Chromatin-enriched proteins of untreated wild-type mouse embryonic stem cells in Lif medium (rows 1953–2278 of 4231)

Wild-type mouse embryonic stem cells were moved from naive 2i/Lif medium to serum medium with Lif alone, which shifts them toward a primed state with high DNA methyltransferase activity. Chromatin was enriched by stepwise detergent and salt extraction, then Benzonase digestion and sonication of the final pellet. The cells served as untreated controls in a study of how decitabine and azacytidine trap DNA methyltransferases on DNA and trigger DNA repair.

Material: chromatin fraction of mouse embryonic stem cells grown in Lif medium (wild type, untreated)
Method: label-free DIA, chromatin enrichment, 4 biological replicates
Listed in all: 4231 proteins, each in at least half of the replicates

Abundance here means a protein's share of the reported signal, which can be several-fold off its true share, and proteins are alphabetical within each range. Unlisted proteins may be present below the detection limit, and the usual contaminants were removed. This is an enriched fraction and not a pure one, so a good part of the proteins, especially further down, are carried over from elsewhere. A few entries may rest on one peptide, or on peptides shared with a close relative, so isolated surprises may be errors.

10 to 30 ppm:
symbol,name,usual_location
2610021A01Rik,RIKEN cDNA 2610021A01 gene,
Acaca,Acetyl-CoA carboxylase 1,cytoplasm and cytosol
Actr3,Actin-related protein 3,cytoplasm and cytoskeleton
Adarb1,Double-stranded RNA-specific editase 1,nucleus and nucleolus
Aff4,AF4/FMR2 family member 4,nucleus and chromosome
Afg3l1,Mitochondrial inner membrane m-AAA protease component AFG3L1,mitochondrion
Ago2,Protein argonaute-2,cytoplasm and p-body
Aim2,Interferon-inducible protein AIM2,cytoplasm and inflammasome
Aimp2,Aminoacyl tRNA synthase complex-interacting multifunctional protein 2,cytoplasm and cytosol
Akap12,A-kinase anchor protein 12,cytoplasm and cytoskeleton
Ambra1,Activating molecule in BECN1-regulated autophagy protein 1,endoplasmic reticulum and cytoplasm
Amotl1,Angiomotin-like protein 1,cell junction and tight junction
Anapc4,Anaphase-promoting complex subunit 4,nucleus
Ankrd11,Ankyrin repeat domain-containing protein 11,nucleus
Ap1b1,AP-1 complex subunit beta-1,cytoplasmic vesicle and clathrin-coated vesicle membrane
Ap2a2,AP-2 complex subunit alpha-2,cell membrane and membrane
Arcn1,Coatomer subunit delta,cytoplasm and Golgi
Arhgap21,Rho GTPase-activating protein 21,Golgi and cell junction
Arhgef39,Rho guanine nucleotide exchange factor 39,cell membrane
Arid1b,AT-rich interactive domain-containing protein 1B,nucleus
Arl8b,ADP-ribosylation factor-like protein 8B,late endosome membrane and lysosome
Arpc1a,Actin-related protein 2/3 complex subunit 1A,cytoplasm and cytoskeleton
Ascc3,Activating signal cointegrator 1 complex subunit 3,nucleus and cytoplasm
Asf1b,Histone chaperone ASF1B,nucleus and cytoplasm
Atp5f1c,"ATP synthase F(1) complex subunit gamma, mitochondrial",mitochondrion
Atp5pb,"ATP synthase peripheral stalk subunit b, mitochondrial",mitochondrion
Aurka,Aurora kinase A,cytoplasm and cytoskeleton
Bak1,Bcl-2 homologous antagonist/killer,mitochondrion
Bbx,HMG box transcription factor BBX,nucleus
Bckdha,"2-oxoisovalerate dehydrogenase subunit alpha, mitochondrial",mitochondrion
Blmh,Bleomycin hydrolase,cytoplasm and cytoplasmic granule
Brf1,Transcription factor IIIB 90 kDa subunit,nucleus
Bri3bp,BRI3-binding protein,mitochondrion
Brms1,Breast cancer metastasis-suppressor 1 homolog,nucleus and cytoplasm
Cabin1,Calcineurin-binding protein cabin-1,
Calu,Calumenin,endoplasmic reticulum and Golgi
Camsap3,Calmodulin-regulated spectrin-associated protein 3,cytoplasm and cytoskeleton
Cap1,Adenylyl cyclase-associated protein 1,cell membrane
Casp8ap2,CASP8-associated protein 2,cytoplasm and nucleus
Cbx2,Chromobox protein homolog 2,nucleus and chromosome
Ccdc47,PAT complex subunit CCDC47,endoplasmic reticulum and rough endoplasmic reticulum membrane
Ccdc88c,Protein Daple,cytoplasm and cell junction
Ccnb1,G2/mitotic-specific cyclin-B1,cytoplasm and nucleus
Cdc20,Cell division cycle protein 20 homolog,cytoplasm and cytoskeleton
Cenpf,Centromere protein F,
Cep192,Centrosomal protein 192,
Cep250,Centrosome-associated protein CEP250,cytoplasm and perinuclear region
Cgnl1,Cingulin-like protein 1,cell junction and tight junction
Chd1l,Chromodomain-helicase-DNA-binding protein 1-like,nucleus and chromosome
Chmp4b,Charged multivesicular body protein 4b,cytoplasm and cytosol
Cit,Citron Rho-interacting kinase,cytoplasm
Ciz1,CDKN1A interacting zinc finger protein 1,
Clint1,Clathrin interactor 1,cytoplasm and perinuclear region
Copg1,Coatomer subunit gamma-1,cytoplasm and cytosol
Cpap,Centrosomal P4.1-associated protein,cytoplasm and cytoskeleton
Crmp1,Dihydropyrimidinase-related protein 1,cytoplasm and cytoskeleton
Csnk1g1,Casein kinase I isoform gamma-1,cytoplasm
Csnk2b,Casein kinase II subunit beta,nucleus
Ctbp1,C-terminal-binding protein 1,cytoplasm and nucleus
Cul4a,Cullin-4A,
Custos,Protein CUSTOS,nucleus
Cyfip1,Cytoplasmic FMR1-interacting protein 1,cytoplasm and perinuclear region
Daxx,Death domain-associated protein 6,cytoplasm and nucleus
Dazap1,DAZ-associated protein 1,cytoplasm and nucleus
Dbn1,Drebrin,cytoplasm and cell projection
Dcaf8,DDB1- and CUL4-associated factor 8,nucleus and cytoplasm
Dcakd,Dephospho-CoA kinase domain-containing protein,
Dcp1a,mRNA-decapping enzyme 1A,cytoplasm and p-body
Dennd2b,DENN domain-containing protein 2B,cytoplasm and cell cortex
Dhx40,Probable ATP-dependent RNA helicase DHX40,
Dicer1,Endoribonuclease Dicer,cytoplasm
Dmtn,Dematin,cytoplasm and cytosol
Dnaaf5,Dynein axonemal assembly factor 5,cytoplasm and cytoplasmic granule
Dnm1l,Dynamin-1-like protein,cytoplasm and cytosol
Dock6,Dedicator of cytokinesis protein 6,cytoplasm and perinuclear region
Dock7,Dedicator of cytokinesis protein 7,cell projection and axon
Dus3l,tRNA-dihydrouridine(47) synthase [NAD(P)(+)]-like,
Dut,Deoxyuridine 5'-triphosphate nucleotidohydrolase,nucleus
Dym,Dymeclin,cytoplasm and Golgi
E2f4,Transcription factor E2F4,nucleus
Ecd,Protein ecdysoneless homolog,cytoplasm and nucleus
Efhd2,EF hand domain containing 2,
Eif1ad13,Eukaryotic translation initiation factor 4C,
Eif2a,Eukaryotic translation initiation factor 2A,
Eif2s3y,"Eukaryotic translation initiation factor 2 subunit 3, Y-linked",
Eif3b,Eukaryotic translation initiation factor 3 subunit B,cytoplasm and stress granule
Eif3i,Eukaryotic translation initiation factor 3 subunit I,cytoplasm
Eif4g3,Eukaryotic translation initiation factor 4 gamma 3,
Elobl,Elongin B-like,
Enah,Protein enabled homolog,cytoplasm and cytoskeleton
Epb41l2,Band 4.1-like protein 2,cytoplasm and cytoskeleton
Epm2aip1,EPM2A-interacting protein 1,endoplasmic reticulum
Eral1,"GTPase Era, mitochondrial",mitochondrion
Erlin2,Erlin-2,endoplasmic reticulum
Erp29,Endoplasmic reticulum resident protein 29,endoplasmic reticulum and melanosome
Esco1,N-acetyltransferase ESCO1,nucleus and chromosome
Ewsr1,RNA-binding protein EWS,nucleus and cytoplasm
Exosc7,Exosome complex exonuclease RRP42,nucleus and nucleolus
Faf1,FAS-associated factor 1,nucleus
Fam98b,Protein FAM98B,nucleus and cytoplasm
Fanca,Fanconi anemia group A protein homolog,nucleus and cytoplasm
Farsa,Phenylalanine--tRNA ligase alpha subunit,cytoplasm
Fbxo22,F-box only protein 22,cytoplasm and myofibril
Fkbp5,Peptidyl-prolyl cis-trans isomerase FKBP5,cytoplasm and nucleus
Fmr1,Fragile X messenger ribonucleoprotein 1,cytoplasm and cytoplasmic ribonucleoprotein granule
G6pdx,Glucose-6-phosphate 1-dehydrogenase X,cytoplasm and cytosol
Gart,Trifunctional purine biosynthetic protein adenosine-3,
Gfm1,"Elongation factor G, mitochondrial",mitochondrion
Gins1,DNA replication complex GINS protein PSF1,nucleus and chromosome
Glipr2,Golgi-associated plant pathogenesis-related protein 1,Golgi
Gpd2,"Glycerol-3-phosphate dehydrogenase, mitochondrial",mitochondrion
Grk6,G protein-coupled receptor kinase 6,membrane
Grsf1,G-rich sequence factor 1,mitochondrion
Gsto1,Glutathione S-transferase omega-1,cytoplasm and cytosol
Haus6,"HAUS augmin-like complex, subunit 6",
Hdlbp,Vigilin,cytoplasm and nucleus
Helb,DNA helicase B,nucleus and cytoplasm
Hjurp,Holliday junction recognition protein,nucleus and nucleolus
Hmg20b,SWI/SNF-related matrix-associated actin-dependent regulator of chromatin subfamily E member 1-related,nucleus and chromosome
Hmgcs1,"Hydroxymethylglutaryl-CoA synthase, cytoplasmic",cytoplasm
Hnrnph2,Heterogeneous nuclear ribonucleoprotein H2,nucleus and nucleoplasm
Hsd17b11,Estradiol 17-beta-dehydrogenase 11,endoplasmic reticulum and lipid droplet
Hsd17b12,Very-long-chain 3-oxoacyl-CoA reductase,endoplasmic reticulum
Hspa14,Heat shock 70 kDa protein 14,cytoplasm and cytosol
Hspa1b/Hspa1a,Heat shock 70 kDa protein 1B,cytoplasm and cytoskeleton
Hspbp1,Hsp70-binding protein 1,
Hspe1,"10 kDa heat shock protein, mitochondrial",mitochondrion
Hspg2,Basement membrane-specific heparan sulfate proteoglycan core protein,secreted and extracellular space
Hyou1,Hypoxia up-regulated protein 1,endoplasmic reticulum
Ints8,Integrator complex subunit 8,nucleus and chromosome
Ist1,IST1 homolog,cytoplasmic vesicle and cytoplasm
Itgb3bp,Centromere protein R,nucleus and chromosome
Kank2,KN motif and ankyrin repeat domain-containing protein 2,cytoplasm and mitochondrion
Kif4,Chromosome-associated kinesin KIF4,nucleus and chromosome
Kif5b,Kinesin-1 heavy chain,cytoplasm and cytoskeleton
Kin,DNA/RNA-binding protein KIN17,nucleus and cytoplasm
Klf13,Krueppel-like factor 13,nucleus
Klf4,Krueppel-like factor 4,nucleus and cytoplasm
Leng1,Leukocyte receptor cluster member 1 homolog,
Lrrc40,Leucine-rich repeat-containing protein 40,
Lsm11,U7 snRNA-associated Sm-like protein LSm11,nucleus
Lsm3,U6 snRNA-associated Sm-like protein LSm3,nucleus
Ltn1,E3 ubiquitin-protein ligase listerin,cytoplasm and cytosol
Ltv1,Protein LTV1 homolog,
Map4,Microtubule-associated protein 4,cytoplasm and cytoskeleton
Med1,Mediator of RNA polymerase II transcription subunit 1,nucleus
Med10,Mediator of RNA polymerase II transcription subunit 10,nucleus
Med17,Mediator of RNA polymerase II transcription subunit 17,nucleus
Mis18a,Protein Mis18-alpha,nucleus and chromosome
Morc1,MORC family CW-type zinc finger protein 1,nucleus
Mrpl15,Large ribosomal subunit protein uL15m,mitochondrion
Mrpl38,Large ribosomal subunit protein mL38,mitochondrion
Msh3,DNA mismatch repair protein Msh3,
Mterf1b/Mterf1a,"Transcription termination factor 1b, mitochondrial",mitochondrion
Mthfd1l,"Monofunctional C1-tetrahydrofolate synthase, mitochondrial",mitochondrion
Mtnap1,Mitochondrial nucleoid-associated protein 1,mitochondrion
Myo1g,Unconventional myosin-Ig,cell membrane and cell projection
N4bp3,NEDD4-binding protein 3,cytoplasmic vesicle and cell projection
Naa15,"N-alpha-acetyltransferase 15, NatA auxiliary subunit",cytoplasm and nucleus
Naa25,"N-alpha-acetyltransferase 25, NatB auxiliary subunit",cytoplasm
Nap1l4,Nucleosome assembly protein 1-like 4,nucleus and cytoplasm
Nbn,Nibrin,nucleus and chromosome
Ncaph2,Condensin-2 complex subunit H2,nucleus
Ncbp2as2,Ncbp2 antisense 2 (head to head),
Ncoa3,Nuclear receptor coactivator 3,cytoplasm and nucleus
Ncor1,Nuclear receptor corepressor 1,nucleus
Nelfcd,Negative elongation factor D,nucleus
Nemf,Ribosome quality control complex subunit NEMF,cytoplasm and cytosol
Nemp1,Nuclear envelope integral membrane protein 1,nucleus
Nexn,Nexilin,cytoplasm and cytoskeleton
Nme1,Nucleoside diphosphate kinase A,cytoplasm and nucleus
Nucks1,Nuclear ubiquitous casein and cyclin-dependent kinase substrate 1,nucleus and chromosome
Nudcd3,NudC domain-containing protein 3,
Nudt5,ADP-sugar pyrophosphatase,nucleus
Odf2,Outer dense fiber protein 2,cytoplasm and cytoskeleton
Paics,Bifunctional phosphoribosylaminoimidazole carboxylase/phosphoribosylaminoimidazole succinocarboxamide synthetase,
Pals2,Protein PALS2,membrane
Paxip1,PAX-interacting protein 1,nucleus and chromosome
Pbdc1,Protein PBDC1,
Pcbp4,Poly(rC)-binding protein 4,cytoplasm
Pdhb,"Pyruvate dehydrogenase E1 component subunit beta, mitochondrial",mitochondrion
Pdia4,Protein disulfide-isomerase A4,endoplasmic reticulum and melanosome
Pdxdc1,Pyridoxal-dependent decarboxylase domain-containing protein 1,
Pdzd4,PDZ domain-containing protein 4,cytoplasm and cell cortex
Pfkl,"ATP-dependent 6-phosphofructokinase, liver type",cytoplasm
Phf10,PHD finger protein 10,nucleus
Pias4,E3 SUMO-protein ligase PIAS4,nucleus and pml body
Pih1d2,PIH1 domain-containing protein 2,
Pkp1,Plakophilin-1,nucleus and cytoplasm
Pmpca,Mitochondrial-processing peptidase subunit alpha,mitochondrion
Pold3,DNA polymerase delta subunit 3,cytoplasm and nucleus
Polr3e,DNA-directed RNA polymerase III subunit RPC5,nucleus
Pou2f3,"POU domain, class 2, transcription factor 3",nucleus
Ppil1,Peptidyl-prolyl cis-trans isomerase-like 1,nucleus
Ppil2,RING-type E3 ubiquitin-protein ligase PPIL2,nucleus
Ppp1r7,Protein phosphatase 1 regulatory subunit 7,nucleus
Ppp2r2a,Serine/threonine-protein phosphatase 2A 55 kDa regulatory subunit B alpha isoform,
Ppp3cb,Serine/threonine-protein phosphatase 2B catalytic subunit beta isoform,cytoplasm
Ppp4r3a,Serine/threonine-protein phosphatase 4 regulatory subunit 3A,cytoplasm and cytoskeleton
Prdx5,"Peroxiredoxin-5, mitochondrial",mitochondrion and cytoplasm
Preb,Guanine nucleotide-exchange factor SEC12,endoplasmic reticulum and nucleus
Prkag1,5'-AMP-activated protein kinase subunit gamma-1,
Prkar2a,cAMP-dependent protein kinase type II-alpha regulatory subunit,cytoplasm and cell membrane
Prr14,Proline-rich protein 14,chromosome and nucleus
Psma3,Proteasome subunit alpha type-3,cytoplasm and nucleus
Psma5,Proteasome subunit alpha type-5,cytoplasm and nucleus
Psmb3,Proteasome subunit beta type-3,cytoplasm and nucleus
Psmc5,26S proteasome regulatory subunit 8,cytoplasm and nucleus
Ptpa,Serine/threonine-protein phosphatase 2A activator,cytoplasm and nucleus
Pum1,Pumilio homolog 1,cytoplasm and p-body
Purb,Transcriptional regulator protein Pur-beta,nucleus
Pus1,Pseudouridylate synthase 1 homolog,nucleus and cytoplasm
Pym1,Partner of Y14 and mago,cytoplasm and nucleus
Q8K2W9,Uncharacterized protein C14orf93 homolog,secreted
Qars1,Glutamine--tRNA ligase,cytoplasm and cytosol
Qser1,Glutamine and serine-rich protein 1,chromosome
Rad18,E3 ubiquitin-protein ligase RAD18,nucleus and cytoplasm
Rbm12b2,RNA-binding protein 12B-B,
Rbm6,RNA binding motif protein 6,
Rbm7,RNA-binding protein 7,nucleus and nucleoplasm
Rfx5,DNA-binding protein Rfx5,nucleus
Rfx7,DNA-binding protein RFX7,nucleus
Rhot2,Mitochondrial Rho GTPase 2,mitochondrion
Rhox5,Homeobox protein Rhox5,nucleus
Riok3,Serine/threonine-protein kinase RIO3,cytoplasm
Rnf213,E3 ubiquitin-protein ligase RNF213,cytoplasm and cytosol
Rnpc3,RNA-binding region-containing protein 3,nucleus
Rpap3,RNA polymerase II-associated protein 3,
Rpl11,Large ribosomal subunit protein uL5,nucleus and nucleolus
Rrbp1,Ribosome-binding protein 1,endoplasmic reticulum
Rrm1,Ribonucleoside-diphosphate reductase large subunit,cytoplasm
RtcA,RNA 3'-terminal phosphate cyclase,nucleus and nucleoplasm
Rtf2,Replication termination factor 2,chromosome
S100pbp,S100P-binding protein,nucleus
Sars1,"Serine--tRNA ligase, cytoplasmic",cytoplasm and nucleus
Sart3,"Spliceosome associated factor 3, U4/U6 recycling protein",nucleus and nucleoplasm
Sec31a,Protein transport protein Sec31A,cytoplasm and cytoplasmic vesicle
Sec62,Translocation protein SEC62,endoplasmic reticulum
Senp2,Sentrin-specific protease 2,nucleus and nuclear pore complex
Septin7,Septin-7,cytoplasm and chromosome
Setd5,Histone-lysine N-methyltransferase SETD5,nucleus and chromosome
Sf3b4,Splicing factor 3B subunit 4,nucleus
Sgf29,SAGA-associated factor 29,nucleus
Shroom2,Protein Shroom2,apical cell membrane and cell junction
Sipa1l3,Signal-induced proliferation-associated 1-like protein 3,apical cell membrane
Skic3,Superkiller complex protein 3,cytoplasm and nucleus
Slc4a1ap,"Solute carrier family 4 (anion exchanger), member 1, adaptor protein",
Smad2,Mothers against decapentaplegic homolog 2,cytoplasm and nucleus
Smarcad1,SWI/SNF-related matrix-associated actin-dependent regulator of chromatin subfamily A containing DEAD/H box 1,nucleus and chromosome
Smg7,Nonsense-mediated mRNA decay factor SMG7,cytoplasm and nucleus
Sorbs2,Sorbin and SH3 domain-containing protein 2,cytoplasm and perinuclear region
Sp1,Transcription factor Sp1,nucleus and cytoplasm
Sp3,Transcription factor Sp3,nucleus and pml body
Spats2,Spermatogenesis-associated serine-rich protein 2,cytoplasm
Specc1l,Cytospin-A,cytoplasm and cytoskeleton
Spin2c,Spindlin-2C,nucleus
Spin4,Spindlin-4,cytoplasm and nucleus
Srprb,Signal recognition particle receptor subunit beta,endoplasmic reticulum
Srrm1,Serine/arginine repetitive matrix protein 1,nucleus
Ssh2,Protein phosphatase Slingshot homolog 2,cytoplasm and cytoskeleton
Strap,Serine-threonine kinase receptor-associated protein,cytoplasm and nucleus
Stub1,E3 ubiquitin-protein ligase CHIP,cytoplasm and nucleus
Supt4h1a/Supt4h1b,Transcription elongation factor SPT4-A,nucleus
Syne2,Nesprin-2,nucleus and sarcoplasmic reticulum membrane
Taf1,Transcription initiation factor TFIID subunit 1,nucleus
Taf10,Transcription initiation factor TFIID subunit 10,nucleus
Taf11,Transcription initiation factor TFIID subunit 11,nucleus
Taf2,Transcription initiation factor TFIID subunit 2,nucleus
Taf5,Transcription initiation factor TFIID subunit 5,nucleus
Taf5l,TAF5-like RNA polymerase II p300/CBP-associated factor-associated factor 65 kDa subunit 5L,nucleus
Tars1,"Threonine--tRNA ligase 1, cytoplasmic",cytoplasm
Tax1bp1,Tax1-binding protein 1 homolog,cytoplasm and mitochondrion
Tcf15,Transcription factor 15,nucleus
Tdrd3,Tudor domain-containing protein 3,cytoplasm and nucleus
Tent2,Poly(A) RNA polymerase GLD2,cytoplasm and nucleus
Tex14,Inactive serine/threonine-protein kinase TEX14,cytoplasm and midbody
Tmem214,Transmembrane protein 214,endoplasmic reticulum
Topors,E3 ubiquitin-protein ligase Topors,nucleus and pml body
Traip,E3 ubiquitin-protein ligase TRAIP,nucleus and nucleoplasm
Trbv31,"T cell receptor beta, variable 31",
Trim2,Tripartite motif-containing protein 2,cytoplasm
Trim26,Tripartite motif-containing protein 26,cytoplasm and nucleus
Trim6,Tripartite motif-containing protein 6,cytoplasm
Tsen34,tRNA-splicing endonuclease subunit Sen34,nucleus and nucleolus
Ttn,Titin,cytoplasm and nucleus
Twf1,Twinfilin-1,cytoplasm and cytoskeleton
Ube2v2,Ubiquitin-conjugating enzyme E2 variant 2,
Ube3c,Ubiquitin-protein ligase E3C,
Ubn2,Ubinuclein-2,
Ufl1,E3 UFM1-protein ligase 1,endoplasmic reticulum and cytoplasm
Ulk1,Serine/threonine-protein kinase ULK1,cytoplasm and cytosol
Unc45a,Protein unc-45 homolog A,cytoplasm and perinuclear region
Uqcrc2,"Cytochrome b-c1 complex subunit 2, mitochondrial",mitochondrion
Use1,Vesicle transport protein USE1,endoplasmic reticulum
Usp16,Ubiquitin carboxyl-terminal hydrolase 16,nucleus and cytoplasm
Vcl,Vinculin,cell membrane and cell junction
Vps26a,Vacuolar protein sorting-associated protein 26A,cytoplasm and endosome membrane
Vti1b,Vesicle transport through interaction with t-SNAREs homolog 1B,early endosome membrane and late endosome membrane
Wdr26,WD repeat-containing protein 26,cytoplasm and nucleus
Wdr77,Methylosome protein WDR77,nucleus and cytoplasm
Wrnip1,ATPase WRNIP1,nucleus and cytoplasm
Xpc,DNA repair protein complementing XP-C cells homolog,nucleus and chromosome
Xpnpep1,Xaa-Pro aminopeptidase 1,cytoplasm and cytosol
Xrn1,5'-3' exoribonuclease 1,cytoplasm
Yars2,"Tyrosine--tRNA ligase, mitochondrial",mitochondrion
Yes1,Tyrosine-protein kinase Yes,cell membrane and cytoplasm
Zbed4,Zinc finger BED domain-containing protein 4,cytoplasm and nucleus
Zbtb2,Zinc finger and BTB domain containing 2,
Zbtb26,Zinc finger and BTB domain containing 26,
Zbtb8a,Zinc finger and BTB domain-containing protein 8A,nucleus
Zc3h15,Zinc finger CCCH domain-containing protein 15,cytoplasm and nucleus
Zfhx3,Zinc finger homeobox protein 3,nucleus and cytoplasm
Zfp748,Zinc finger protein 748,
Zfp976,Zinc finger protein 976,
Zfp977,Zinc finger protein 977,
Zkscan16,Zinc finger with KRAB and SCAN domains 16,
Zmiz2,Zinc finger MIZ domain-containing protein 2,nucleus
Znf148,Zinc finger protein 148,nucleus
Znf507,Zinc finger protein 507,nucleus
Znf513,Zinc finger protein 513,nucleus
Znf598,E3 ubiquitin-protein ligase ZNF598,cytoplasm and cytosol
Znf652,Zinc finger protein 652,nucleus
Znf654,Zinc finger protein 654,nucleus
Znhit6,Box C/D snoRNA protein 1,
Zrsr2-ps1,U2 small nuclear ribonucleoprotein auxiliary factor 35 kDa subunit-related protein 2-like,nucleus
Zzz3,ZZ-type zinc finger-containing protein 3,nucleus